== Homo sapiens Protein O-mannose kinase (POMK) ==

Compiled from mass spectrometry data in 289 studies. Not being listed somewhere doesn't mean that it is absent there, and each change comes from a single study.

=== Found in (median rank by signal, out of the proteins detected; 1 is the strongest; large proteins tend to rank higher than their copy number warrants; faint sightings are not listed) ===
KGN cells; #920 of 4100 (1 study)
HEL cells; #1300 of 5500 (1 study)
double-positive cells; #1600 of 5800 (1 study)
neurons; #1600 of 5800 (1 study)
germinal vesicle oocytes; #1800 of 6000 (1 study)
OV231 cells; #2300 of 7200 (1 study)
telencephalic organoids; #2100 of 5900 (1 study)
PEO1 cells; #2200 of 6300 (1 study)
Hs 578T cells; #2200 of 5800 (1 study)
MEL202 R625G-DEG cells; #2700 of 7900 (1 study)
white matter; #2500 of 6900 (1 study)
induced hepatocytes; #2300 of 5900 (1 study)
2-cell embryo; #2400 of 6100 (1 study)
AML cells; #2500 of 6600 (1 study)
Flp-In T-REx 293 cells; #2900 of 8300 (1 study)
blastocyst; #2400 of 5800 (1 study)
LM2 cells; #2800 of 7400 (1 study)
D283 Med cells; #3200 of 9600 (1 study)
OVCAR-8 cells; #2700 of 6600 (1 study)
glioblastoma stem cells; #1600 of 2500 (1 study)
iPSC-derived neural cells; #3000 of 8300 (1 study)
neural progenitor cells; #2900 of 7300 (3 studies, 2100 to 4400)
CA1 region of hippocampus; #2400 of 5300 (1 study)
RD cells; #3000 of 7700 (2 studies, 1600 to 4400)
prostate tumor orthograft (Homo sapiens with Mus musculus); #1800 of 2700 (1 study)
iPSC-derived cortical neurons; #2300 of 4600 (1 study)
prostate cancer cells; #3400 of 9600 (1 study)
HEK293T cells (Homo sapiens with Severe acute respiratory syndrome coronavirus 2); #2500 of 5200 (1 study)
pancreatic cancer cells; #2200 of 4000 (1 study)
MO3.13 cells; #2000 of 3200 (1 study)
bladder cancer cell lines; #2500 of 4900 (1 study)
MNT-1 cells; #2800 of 5800 (2 studies, 1500 to 4000)
iPSC-derived neurons; #3000 of 6900 (5 studies, 2400 to 3500)
A375 cells; #3300 of 8100 (3 studies, 1500 to 4800)
H4 cells; #2700 of 5100 (1 study)
iPSC-derived cardiac cells; #3100 of 6800 (1 study)
HFFF-TERT fibroblasts (Homo sapiens with human cytomegalovirus); #3000 of 5800 (1 study)
A549 cells (Homo sapiens with Influenza A virus); #3800 of 8800 (2 studies, 3300 to 4200)
cortical organoids; #3100 of 6100 (1 study)
RH36 cells; #2600 of 4300 (1 study)
pluripotent stem cell-derived neurons; #2600 of 4100 (1 study)
SK-N-BE(2) cells; #3300 of 6600 (2 studies, 3000 to 3600)
neural stem cells; #3800 of 8400 (2 studies, 3300 to 4200)
A673 cells; #3300 of 6300 (1 study)
granulosa cells; #2900 of 4600 (1 study)
SNU-C5 cells; #3800 of 8000 (1 study)
SNU-C5 cells (Homo sapiens with Escherichia coli); #4100 of 9100 (1 study)
iPSC-derived cardiomyocytes; #3400 of 6200 (3 studies, 1900 to 4500)
BT-549 cells; #3700 of 7200 (2 studies, 3400 to 3900)
KG-1 cells; #3400 of 6000 (1 study)
N/TERT-1 keratinocytes; #3600 of 6900 (1 study)
U2OS cells; #3500 of 6500 (8 studies, middle half 2700 to 5100)
HEK293 cells; #3600 of 6700 (20 studies, middle half 2500 to 4400)
Ishikawa cells; #3700 of 6800 (1 study)
NT2-D1 cells; #3100 of 4800 (1 study)
WM239A cells; #3800 of 7200 (1 study)
QBI-293 cells; #3700 of 7000 (1 study)
bile duct; #3100 of 4600 (1 study)
SK-N-BE(2) cells (Homo sapiens with Human alphaherpesvirus 3); #3400 of 5600 (1 study)
induced neurons; #3900 of 7600 (3 studies, 2900 to 4600)
glioma stem cells; #4200 of 8500 (2 studies, 3800 to 4600)
iPSC-derived endothelial cells; #3800 of 6700 (1 study)
fibroblasts; #3900 of 7300 (1 study)
22Rv1 cells; #3300 of 5100 (4 studies, 2300 to 4600)
K029A cells; #3800 of 6600 (1 study)
T-REx-293 cells; #3900 of 7100 (2 studies, 3000 to 4800)
HAP1 cells; #4000 of 7400 (6 studies, 3200 to 5800)
liver; #3200 of 4600 (1 study)
fibroblasts (Homo sapiens with Murine respirovirus); #4000 of 7300 (1 study)
HMC3 cells; #4200 of 8100 (2 studies, 3000 to 5400)
Huh7 cells; #4100 of 7600 (7 studies, 3800 to 6200)
SK-MEL-239 cells; #3200 of 4700 (1 study)
HT-29 cells; #4100 of 7500 (1 study)
HCT116 cells; #3800 of 6700 (16 studies, middle half 3000 to 4500)
MOLM-13 cells; #3600 of 5800 (2 studies, 1500 to 5700)
Flp-In 293 cells; #4100 of 7700 (1 study)
iPSC-derived dopaminergic neurons; #4400 of 8800 (1 study)
ERα-CALUX cells; #3200 of 4700 (1 study)
OECM-1 cells; #3900 of 6700 (1 study)
cerebral organoids; #4000 of 7200 (4 studies, 2700 to 5300)
Huh7 cells (Homo sapiens with Severe acute respiratory syndrome coronavirus 2); #4100 of 7600 (1 study)
JJN-3 cells; #4400 of 8400 (1 study)
Huh7 cells (Homo sapiens with MERS coronavirus); #4000 of 6900 (1 study)
proximal tubular epithelial cells; #3800 of 6400 (1 study)
MCF10A cells; #4300 of 7800 (2 studies, 2600 to 5900)
embryonic stem cells; #4300 of 8100 (4 studies, 3900 to 5000)
BT-20 cells; #4300 of 8100 (1 study)
AC16 cells; #3900 of 6500 (2 studies, 3500 to 4300)
SKOV3-IP1 cells; #3900 of 6300 (1 study)
A549 cells; #4400 of 8000 (5 studies, 2300 to 6200)
PC-3 cells; #4200 of 7500 (3 studies, 1200 to 5200)
SU.86.86 cells; #4300 of 7900 (1 study)
Calu-3 cells; #4200 of 7400 (1 study)
HEK293T cells; #4100 of 7000 (19 studies, middle half 3300 to 4600)
CD4+ T cells; #4400 of 7700 (1 study)
SH-SY5Y cells; #4700 of 8700 (7 studies, 4100 to 6000)
THP-1 cells; #4200 of 7100 (1 study)
cancer cell lines; #4300 of 7300 (1 study)
T-ALL cells; #4400 of 7500 (1 study)
induced pluripotent stem cells; #4400 of 7800 (11 studies, middle half 2900 to 4700)
iPSC-derived neuronal cells; #4400 of 7600 (1 study)
KYSE-270 cells; #4600 of 8300 (1 study)
A549 cells (Homo sapiens with Human adenovirus C serotype 5); #3800 of 5600 (1 study)
LNCaP cells; #4400 of 7600 (2 studies, 3000 to 5800)
cultured breast cell line; #4300 of 6900 (1 study)
SaOS-2 cells; #4300 of 7000 (1 study)
EBC-1 cells; #4300 of 7100 (1 study)
EGI-1 cells; #4000 of 5800 (1 study)
RKO cells; #4400 of 7000 (3 studies, 2800 to 4700)
SEM cells; #4700 of 8100 (1 study)
MIA PaCa-2 cells; #4500 of 7300 (2 studies, 4000 to 5000)
293T cells; #4600 of 7600 (1 study)
mesenchymal stem cells; #4300 of 6800 (1 study)
organotypic epidermis; #4300 of 6700 (1 study)
BE(2)-C cells; #4600 of 7400 (1 study)
Calu-3 cells (Homo sapiens with Severe acute respiratory syndrome coronavirus 2); #4600 of 7400 (2 studies, 4500 to 4600)
MM.1S cells; #4400 of 6800 (2 studies, 3000 to 5800)
COR-L24 cells; #4900 of 8500 (1 study)
colorectal cancer organoids; #4300 of 6400 (1 study)
293T cells (Homo sapiens with Severe acute respiratory syndrome coronavirus 2); #4700 of 7600 (1 study)
HFFF-TERT fibroblasts (Homo sapiens with Vaccinia virus); #4500 of 6900 (2 studies, 3800 to 5100)
Huh7 cells (Homo sapiens with SARS coronavirus); #4300 of 6500 (1 study)
embryoid bodies; #4600 of 7200 (1 study)
OVCAR-3 cells; #5000 of 8700 (2 studies, 3200 to 6800)
cultured cancer cells; #4900 of 8300 (1 study)
HFFF-TERT fibroblasts; #4500 of 6900 (2 studies, 3800 to 5100)
T47D cells; #4500 of 6900 (1 study)
LS180 cells; #5600 of 11000 (1 study)
HEK293 Flp-In cells; #5000 of 8400 (1 study)
lentoid bodies; #5100 of 8700 (1 study)
PANC-1 cells; #5000 of 8500 (2 studies, 4000 to 6000)
hepatic stellate cells; #4300 of 6400 (1 study)
PSN1 cells; #5200 of 8900 (1 study)
mesangial cells; #4500 of 6800 (1 study)
MDA-MB-231 cells; #5100 of 8500 (6 studies, 4500 to 6100)
DLD-1 cells; #5300 of 9300 (2 studies, 4500 to 6100)
GAMG cells; #4500 of 6600 (1 study)
HaCaT cells; #5200 of 9000 (2 studies, 4900 to 5600)
SW620 cells; #4600 of 6800 (1 study)
KM12SM cells; #4500 of 6700 (1 study)
Ewing sarcoma cells; #4800 of 7300 (1 study)
Jurkat cells; #4800 of 7400 (2 studies, 3500 to 6100)
GSC456 glioblastoma stem cells; #4700 of 7000 (1 study)
HT-1080 cells; #5200 of 8500 (2 studies, 4900 to 5500)
prefrontal cortex; #5200 of 8500 (1 study)
LP-1 cells; #5100 of 8100 (1 study)
TT cells; #5100 of 8100 (1 study)
MDA-MB-468 cells; #5900 of 11000 (1 study)
LPS141 cells; #4600 of 6600 (1 study)
Ramos cells; #4700 of 6700 (2 studies, 4600 to 4700)
liver sinusoidal endothelial cells; #4700 of 6800 (1 study)
glioblastoma cells; #5300 of 8700 (2 studies, 4300 to 6300)
NCI-H929 cells; #5300 of 8500 (1 study)
MV4-11 cells; #5200 of 8400 (2 studies, 4400 to 6100)
skin fibroblasts; #4900 of 7300 (2 studies, 3700 to 6200)
KBM-7 cells; #5000 of 7500 (1 study)
SW480 cells; #5300 of 8500 (1 study)
medulloblastoma; #5100 of 7700 (2 studies, 4500 to 5700)
H441 cells; #5100 of 7600 (1 study)
OV81.2 cells; #5000 of 7200 (1 study)
Merkel cell carcinoma xenograft tumor (Homo sapiens with Mus musculus); #6000 of 11000 (1 study)
SK-MEL-28 cells; #6100 of 11000 (1 study)
NCI-H1975 cells; #5200 of 7900 (1 study)
MCF7 cells; #5000 of 7300 (4 studies, 3300 to 5400)
ARPE-19 cells; #5400 of 8300 (1 study)
SK-MEL-147 cells; #5300 of 8000 (1 study)
HepG2 cells; #5400 of 8200 (3 studies, 5200 to 6400)
aortic endothelial cells; #5500 of 8600 (1 study)
valve interstitial cells; #5200 of 7600 (1 study)
MEG-01 cells; #5100 of 7300 (2 studies, 5000 to 5200)
iPSC-derived astrocytes (Homo sapiens with JC polyomavirus); #5200 of 7600 (1 study)
MAST109 cells; #5700 of 8700 (1 study)
kidney endothelial cells; #5700 of 8500 (1 study)
liver endothelial cells; #5700 of 8400 (1 study)
endothelial colony forming cells; #5600 of 8300 (1 study)
SK-MEL-2 cells; #5600 of 8000 (1 study)
Mast97 cells; #5800 of 8700 (1 study)
HUVEC; #5700 of 8500 (1 study)
lung; #5900 of 8800 (1 study)
lung endothelial cells; #5800 of 8500 (1 study)
medulloblastoma tumor; #5800 of 8300 (1 study)
trophectoderm-like cells; #5900 of 8600 (1 study)
brain endothelial cells; #5900 of 8500 (1 study)
foreskin fibroblasts; #6100 of 9000 (1 study)
1321N1 cells; #6800 of 11000 (1 study)
lymphoma cell lines; #6300 of 9100 (1 study)

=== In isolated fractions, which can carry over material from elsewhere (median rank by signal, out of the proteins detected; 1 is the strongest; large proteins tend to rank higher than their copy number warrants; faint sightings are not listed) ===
HEK293T cells, REEP5-positive ER membrane vesicles; #350 of 3700 (1 study)
Kelly cells, plasma membrane; #640 of 3400 (1 study)
SK-N-BE(2)-C cells, plasma membrane; #1100 of 4900 (1 study)
neuroblastoma xenograft, plasma membrane; #1000 of 4200 (1 study)
HCT116 cells, nucleus; #1200 of 4700 (1 study)

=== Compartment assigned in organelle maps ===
endoplasmic reticulum; Flp-In 293 cells, U2OS cells, HEK293 cells, iNeurons
endoplasmic reticulum, including peroxisome; HCC827 cells, NCI-H322 cells, U251 cells

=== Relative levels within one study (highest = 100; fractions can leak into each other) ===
bone cancer cell lines 100, endometrium cancer cell lines 68, autonomic ganglia cancer cell lines 58, esophagus cancer cell lines 57, down to pleura cancer cell lines 17
HCC1954 cells 100, BT-549 cells 80, HCC1187 cells 75, HCC1569 cells 73, down to HCC70 cells 37
KARPAS-45 cells 100, ALL-PO cells 97, CCRF-CEM cells 79, MOLT-3 cells 75, down to NALL-1 cells 36
U2OS cells 100, MCF7 cells 41, LNCaP cells 32, A549 cells 32, down to HEK293 cells 7
fractions of HEK293T cells: REEP5-positive ER membrane vesicles 100, microsomes 12, whole 4
fractions of HEK293T cells: SEC61b-positive ER membrane vesicles 100, microsomes 19, whole 10
fractions of MDA-MB-231 cells: motile vesicles 100, blebbisomes 42, large extracellular vesicles 38, small extracellular vesicles 8

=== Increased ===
gemcitabine (20 nM, 24 h) vs untreated, in human A375 melanoma cells: 1.7-fold (n=3)
EBV infection (4 days) vs uninfected, in primary B cells isolated from human peripheral blood and cultured: 2.1-fold (n=3)
EBV infection (7 days) vs uninfected, in primary B cells isolated from human peripheral blood and cultured: 2.8-fold (n=3)
EBV infection (14 days) vs uninfected, in primary B cells isolated from human peripheral blood and cultured: 3.1-fold (n=3)
EBV infection (28 days) vs uninfected, in primary B cells isolated from human peripheral blood and cultured: 2.7-fold (n=3)
day 25 vs day 0 of differentiation, in human cerebral organoids derived from stem cells: 1.3-fold (n=4)
cortical organoids (IDMA medium) vs undifferentiated iPSCs, in 10-week cortical organoids differentiated from human induced pluripotent stem cells vs human induced pluripotent stem cells (UCLiOO017-A-1 line): 1.7-fold (n=3)
FBL knockdown vs scrambled control, 48 h, in cultured human cells: 1.4-fold (n=3)
hypoxia (1% O2, 1 week) vs normoxia (21% O2), in human HEK293 wild-type cells: 1.6-fold (n=3)
MG132 vs DMSO in cysteine-free medium, in human HEK293T cells: 2.6-fold (n=4)
CD44 siRNA knockdown vs control, in human Hs578T breast cancer cells: 1.5-fold (n=3)
day 6 vs day 0 of neuronal differentiation, in H9 human embryonic stem cells differentiating into induced neurons by NGN2 induction: 1.3-fold (n=2)
day 8 vs day 0 of neuronal differentiation, in H9 human embryonic stem cells differentiating into induced neurons by NGN2 induction: 1.5-fold (n=2)
day 10 vs day 0 of neuronal differentiation, in H9 human embryonic stem cells differentiating into induced neurons by NGN2 induction: 1.6-fold (n=2)
day 12 vs day 0 of neuronal differentiation, in H9 human embryonic stem cells differentiating into induced neurons by NGN2 induction: 1.6-fold (n=2)
ATG12 knockout vs wild type, in day-12 induced neurons derived from human H9 embryonic stem cells: 1.9-fold (n=3)
day 14 of neuronal induction vs undifferentiated iPSCs, in human iPSC-derived cells carrying doxycycline-inducible NGN2, cultured feeder-free: 1.7-fold (n=3)
iPSC 201B7 vs parental dermal fibroblasts, in human induced pluripotent stem cells 201B7 vs human dermal fibroblasts HDF1388 in culture: 1.9-fold (n=3)
day 60 vs day 5 of maturation, cTnC D65A mutant, in human iPSC-derived cardiomyocytes: 3.3-fold (n=3)
day 10 of neuronal differentiation vs undifferentiated iPSCs, in human KOLF2.1J iPSCs differentiated into neurons in culture: 1.5-fold (n=5)
day 28 of neuronal differentiation vs undifferentiated iPSCs, in human KOLF2.1J iPSCs differentiated into neurons in culture: 1.7-fold (n=5)
day 5 vs day 0 of doxycycline-induced NGN3 differentiation, in human NGN3-inducible iPSC-derived neurons (NGN3m line) differentiated in culture: 1.7-fold (n=3)
day 4 of differentiation vs day 0 iPSCs, in human Ff-I01 iPSCs differentiated into hepatocyte-like cells in 2D culture: 2.2-fold (n=2)
day 7 of differentiation vs day 0 iPSCs, in human Ff-I01 iPSCs differentiated into hepatocyte-like cells in 2D culture: 3.6-fold (n=3)
day 9 of differentiation vs day 0 iPSCs, in human Ff-I01 iPSCs differentiated into hepatocyte-like cells in 2D culture: 2.3-fold (n=3)
day 11 of differentiation vs day 0 iPSCs, in human Ff-I01 iPSCs differentiated into hepatocyte-like cells in 2D culture: 2-fold (n=3)
day 13 of differentiation vs day 0 iPSCs, in human Ff-I01 iPSCs differentiated into hepatocyte-like cells in 2D culture: 1.6-fold (n=3)
CL1-5 cell line vs CL1-0 cell line, in membrane proteins from human lung adenocarcinoma cell lines: 1.9-fold (n=3)
large cell neuroendocrine carcinoma vs adenocarcinoma, in early-stage non-small cell lung cancer tumours: 1.4-fold (n=10)
TGF-β1 vs untreated, in human LX-2 hepatic stellate cell line lysates: 1.6-fold (n=6)
temozolomide for 21 days vs untreated, in human U251 glioblastoma cells under continuous temozolomide treatment: 1.6-fold (n=5)
1 nM R1881 for 28 h vs DMSO, in human VCaP prostate cancer cells after 2 days in hormone-deprived medium: 1.5-fold (n=3)

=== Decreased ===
vemurafenib (24 h) vs untreated, in human A375 melanoma cells: quantified only in untreated (n=3)
RS-35d (20 µM, 24 h) vs DMSO vehicle, in human BxPC-3 pancreatic ductal adenocarcinoma cells: quantified only in Control (n=3)
Torin vs DMSO, in cultured human cells (FamC set): 1.4-fold (n=4)
embryoid body differentiation vs undifferentiated stem cells, in embryoid bodies differentiated from human HS980 embryonic stem cells vs human HS980 embryonic stem cells: 1.4-fold (n=3)
cerebral amyloid angiopathy vs non-demented controls (Braak 0-3), in frontal cortex tissue homogenates from human donors: 1.5-fold (n=5)
5 µM FRB44 vs untreated, in patient-derived GNS166 glioma stem cells cultured as adherent neural stem cell cultures: 1.7-fold (n=4)
5 µM FRB56 vs untreated, in patient-derived GNS166 glioma stem cells cultured as adherent neural stem cell cultures: 1.7-fold (n=4)
gefitinib-resistant HCC827/GR vs parental HCC827, in human HCC827 lung adenocarcinoma cells: 1.9-fold (n=3)
elesclomol with CuCl2 vs vehicle (DMSO), in human HT-1080 fibrosarcoma cells: 1.4-fold (n=3)
Zika virus infection vs mock, in empty-vector control cells, in human Huh7.5 hepatoma cells transduced with lentivirus: 5.4-fold (n=4)
dengue virus 2 infection vs mock, in empty-vector control cells, in human Huh7.5 hepatoma cells transduced with lentivirus: 2.8-fold (n=5)
iPSC-derived endothelial cells (day 21) vs undifferentiated iPSCs, in human iPSC-derived endothelial cells vs human induced pluripotent stem cells: 2-fold (n=3)
apical-out suspension culture vs Matrigel culture, both in differentiation medium for 6 days, in human jejunal enteroids derived from adult stem cells: 4.3-fold (n=4)
chronic BRAF-inhibitor resistant vs parental, both DMSO-treated, in human K029A melanoma cells: 1.6-fold (n=3)
differentiation day 3 (72 h) vs proliferating myoblasts (day -1), in immortalized human KM155C25 skeletal muscle satellite cells: 1.4-fold (n=3)
differentiation day 4 (96 h) vs proliferating myoblasts (day -1), in immortalized human KM155C25 skeletal muscle satellite cells: 1.5-fold (n=3)
compound T (48 h) vs DMSO, in human LNCaP cells: 2.2-fold (n=3)
palbociclib (7 days) vs DMSO, in serum-containing medium, in human MDA-MB-231 breast cancer cells: 1.5-fold (n=2)
palbociclib (7 days) vs DMSO, serum-free medium for the last 24 h, in human MDA-MB-231 breast cancer cells: 1.4-fold (n=3)
radioresistant vs parental (radiosensitive), in human MDA-MB-231 triple-negative breast cancer cells: 2.9-fold (n=3)
MMP15 siRNA vs control siRNA, in conditioned medium of human MIA PaCa-2 cells: 1.6-fold (n=3)
M1 polarization (LPS + IFN-gamma) vs M2 polarization (IL-4 + IL-13), in in vitro polarized macrophages derived from blood monocytes of healthy donors: quantified only in M2 macrophages (n=3)
JWJ-01-306 (5 days) vs DMSO, in human pancreatic ductal adenocarcinoma cells: 1.7-fold (n=3)
day 59 duct-like organoids vs day 13 pancreatic progenitors, in pancreatic cells differentiated in vitro from human embryonic stem cell line HUES8: 1.8-fold (n=3)
compound T (48 h) vs DMSO, in human PC3 cells: 2.1-fold (n=3)
STAU1 knockdown vs control, in human RD embryonal rhabdomyosarcoma cells: 1.9-fold (n=3)
enlarged cells vs contact-inhibited cells, both in palbociclib for 6 days, in human RPE1 cells arrested in G1 with palbociclib: 1.9-fold (n=3)
10 µM TBBPA vs DMSO (8 days), in in vitro differentiated human SGBS adipocytes: 4.8-fold (n=4)
10 µM TCBPA vs DMSO (8 days), in in vitro differentiated human SGBS adipocytes: 1.6-fold (n=4)
temozolomide for 6 days vs untreated, in human U251 glioblastoma cells under continuous temozolomide treatment: 1.7-fold (n=5)

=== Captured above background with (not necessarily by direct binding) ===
x-alk-TA probe with UV vs without UV, in neutravidin pull-downs of clicked probe-labeled proteins from human epithelial cancer cells: quantified only in x-alk-TA UV (n=4)
GPER1-APEX2 proximity labelling vs APEX2-NES control, in streptavidin pull-downs of biotinylated proteins from human HEK293T cells transiently expressing APEX2 fusion proteins: 20-fold (n=3)
GPER1-APEX2 with estradiol vs APEX2-NES control, in streptavidin pull-downs of biotinylated proteins from human HEK293T cells transiently expressing APEX2 fusion proteins: 23-fold (n=3)
Af1521 beads vs empty beads, with wild-type PARP14 expressed, in Af1521 macrodomain pull-downs from human HEK293T cells expressing YFP-PARP14 vs empty control-bead pull-downs from human HEK293T cells expressing YFP-PARP14: quantified only in WT Af1521 (n=5, technical repeats)
TOMM22-FLAG pull-down vs empty vector pull-down, both after tBu-PhoX crosslinking, in anti-FLAG pull-downs from mitochondria of human HEK293T cells: 2.5-fold (n=5)

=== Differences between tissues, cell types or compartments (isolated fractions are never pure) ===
membrane/organelle fraction vs cytosol, resting cells, in Homo sapiens CD4+ T cells: 12-fold higher (n=3)
foreskin fibroblasts vs HS980 embryonic stem cells, in Homo sapiens: 1.7-fold lower (n=3)
microsomes vs cell lysate, in human HEK293T cells expressing cleavable epitope-tagged REEP5: 2.6-fold higher (n=3)
HepG2 cells vs PH5CH hepatocytes, in Homo sapiens: 2.3-fold lower (n=3)
HUVECs vs iPSCs, in Homo sapiens: 3.7-fold lower (n=3)
MoVes vs small EVs, in extracellular vesicles from human MDA-MB-231 breast cancer cells: 13-fold higher (n=3)
hSYN1::dTomato+ neurons vs SOX2::EGFP+ progenitors at day 40, in Homo sapiens: 1.4-fold higher (n=3)
PC3 vs 22RV1 cells, both vehicle controls in full medium, in Homo sapiens: 3.6-fold lower (n=2)